== GRAMD1C (Protein Aster-C), Homo sapiens ==

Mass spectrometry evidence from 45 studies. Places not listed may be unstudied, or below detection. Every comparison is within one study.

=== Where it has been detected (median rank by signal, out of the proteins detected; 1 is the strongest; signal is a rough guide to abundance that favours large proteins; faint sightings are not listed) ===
• trophectoderm-like cells	rank 2500 of 8600 (1 study)
• aortic endothelial cells	rank 2900 of 8600 (1 study)
• blood outgrowth endothelial cells	rank 2900 of 8300 (1 study)
• brain endothelial cells	rank 2900 of 8500 (1 study)
• Jurkat cells	rank 2800 of 7500 (3 studies, 2400 to 5600)
• liver endothelial cells	rank 3000 of 8400 (1 study)
• lung endothelial cells	rank 3000 of 8500 (1 study)
• SiHa cells (Homo sapiens with Human papillomavirus type 16)	rank 2100 of 3900 (1 study)
• kidney endothelial cells	rank 3200 of 8500 (1 study)
• HAP1 cells	rank 3300 of 8600 (3 studies, 1200 to 3300)
• cardiac endothelial cells	rank 3300 of 8400 (1 study)
• LNCaP AI cells	rank 3100 of 6700 (1 study)
• endothelial colony forming cells	rank 3600 of 8300 (1 study)
• HCT116 cells	rank 3200 of 6400 (4 studies, 1900 to 3500)
• EBC-1 cells	rank 3600 of 7100 (1 study)
• A549 cells	rank 4000 of 7900 (3 studies, 2600 to 4900)
• A431 cells	rank 4000 of 7900 (1 study)
• KYSE-270 cells	rank 4200 of 8300 (1 study)
• prostate cancer cells	rank 4300 of 8400 (2 studies, 4300 to 4400)
• bone marrow plasma cells	rank 3700 of 5900 (1 study)
• SK-MEL-147 cells	rank 4300 of 8000 (1 study)
• iPSC-derived macrophages	rank 4800 of 9100 (1 study)
• gastric cancer cell lines	rank 4400 of 7500 (1 study)
• THP-1 macrophages	rank 4400 of 7100 (1 study)
• HEK293T cells	rank 4700 of 8200 (2 studies, 4000 to 5500)
• OCI-Ly1 cells	rank 5000 of 7900 (1 study)
• 1BR3-hTERT cells	rank 4800 of 7400 (1 study)
• THP-1 macrophages (Homo sapiens with Vaccinia virus)	rank 4800 of 7200 (1 study)
• fibroblasts (Homo sapiens with Human betaherpesvirus 5)	rank 4700 of 6900 (1 study)
• LPS141 cells	rank 5400 of 8200 (1 study)
• NCI-H2030 cells	rank 5500 of 7900 (1 study)

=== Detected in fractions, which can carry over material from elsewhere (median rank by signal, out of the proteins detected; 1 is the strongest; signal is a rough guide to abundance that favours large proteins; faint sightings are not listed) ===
• HEK293T cells, SEC61b-positive ER membrane vesicles	rank 420 of 1700 (1 study)
• HEK293T cells, microsomes	rank 1600 of 5600 (1 study)

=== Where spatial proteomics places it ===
• nucleus, including nucleolus (UniProt gives endoplasmic reticulum and cell membrane)	U251 cells
• nucleus (UniProt gives endoplasmic reticulum and cell membrane)	HEK293 cells

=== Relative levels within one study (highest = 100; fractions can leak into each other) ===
• HCC70 cells 100, HCC1569 cells 69, HCC1187 cells 67, HCC1937 cells 65, down to MCF7 cells 49
• HCC38 cells 100, HCC1143 cells 81, SUM149PT cells 72, BT-20 cells 63, down to MDA-MB-157 cells 54
• KYSE-270 cells 100, SU.86.86 cells 33, COR-L24 cells 14, TT cells 10
• Jurkat cells 100, SK-MEL-147 cells 86, LPS141 cells 55, A431 cells 51, down to NCI-H2030 cells 42
• GIN28 cells 100, astrocytes 82, GIN8 cells 65, GIN31 cells 46
• fractions of HEK293T cells: REEP5-positive ER membrane vesicles 100, microsomes 54, whole 25
• fractions of HEK293T cells: SEC61b-positive ER membrane vesicles 100, microsomes 36, whole 12

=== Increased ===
• adrenal gland tissue from children | adrenocortical tumour vs normal adrenal tissue | 1.6-fold (n=32)
• human Ff-I01 iPSCs differentiated into hepatocyte-like cells in 2D culture | day 21 of differentiation vs day 0 iPSCs | 2-fold (n=3)
• human MDA-MB-231 breast cancer cells | FT709 (10 µM, 24 h) vs DMSO | 1.5-fold (n=4)
• human MiaPaCa-2 pancreatic cancer cells | WEHI-092 (10 µM, 24 h) vs DMSO | 1.8-fold (n=5)
• human PaTu-8902 pancreatic cancer cells | 500 nM brequinar (7 days) vs DMSO | 1.3-fold (n=3)
• laser-microdissected cells from formalin-fixed prostate tissue of a patient with signet ring cell carcinoma | signet ring carcinoma cells vs non-cancerous epithelial cells | 2.7-fold (n=3)

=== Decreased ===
• human ReNcell neural stem cells differentiated into neurons | day 3 vs day 0 of neuronal induction, 2D culture | 1.7-fold (n=2)
• human ReNcell neural stem cells differentiated into neurons | day 8 vs day 0 of neuronal induction, 2D culture | 2.5-fold (n=2)
• human ReNcell neural stem cells differentiated into neurons | day 18 vs day 0 of neuronal induction, 2D culture | 2-fold (n=2)
• human ReNcell neural stem cells differentiated into neurons | day 3 vs day 0 of neuronal induction, 3D culture | 2.1-fold (n=2)
• human ReNcell neural stem cells differentiated into neurons | day 8 vs day 0 of neuronal induction, 3D culture | 1.5-fold (n=2)
• human RPE1 cells arrested in G1 with palbociclib | palbociclib alone (enlarged) vs palbociclib plus Torin1 for 6 days | 1.4-fold (n=3)
• PMA-differentiated human THP-1 macrophages | MVA infection (12 h) vs mock-infected (12 h) | 1.4-fold (n=2)
• PMA-differentiated human THP-1 macrophages | MVA infection with cytosine arabinoside (12 h) vs mock-infected (12 h) | 1.4-fold (n=2)

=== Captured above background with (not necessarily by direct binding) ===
• streptavidin pull-downs from ER membrane fractions of human HEK293T cells treated with oleic acid | TurboID-TMEM120A vs TurboID-NES | 6.7-fold (n=3)
• streptavidin pull-downs from human MDA-MB-468 cells | LOX-BioID pull-down vs control pull-down | 4.3-fold (n=3)

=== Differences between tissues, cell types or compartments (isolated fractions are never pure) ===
• human HEK293T cells expressing cleavable epitope-tagged REEP5 | microsomes vs cell lysate | 1.8-fold higher (n=3)
• human HEK293T cells expressing cleavable epitope-tagged SEC61b | microsomes vs cell lysate | 2.7-fold higher (n=3)

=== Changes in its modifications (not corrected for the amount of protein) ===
• S241 phosphorylation (Q8IYS0): human BT-474 cells | 10% serum (10 min) vs untreated | 4.7-fold lower (n=4)
• S295 phosphorylation (Q8IYS0): human OE19 oesophageal adenocarcinoma cells | lapatinib (2 h) vs DMSO | 5.7-fold lower (n=3)